(3R)-hydroxymyristoyl-[acyl-carrier-protein] dehydratase (LOC100790839), Glycine max

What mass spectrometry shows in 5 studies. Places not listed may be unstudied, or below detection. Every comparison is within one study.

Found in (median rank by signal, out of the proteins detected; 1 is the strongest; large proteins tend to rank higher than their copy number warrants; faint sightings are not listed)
- leaf; no. 500 of 1900 (3 studies, 480 to 1200)
- alternative protein food; no. 780 of 4300 (1 study)
- leaf (Glycine max with Tetranychus urticae); no. 520 of 840 (1 study)
- root; no. 1500 of 5500 (1 study)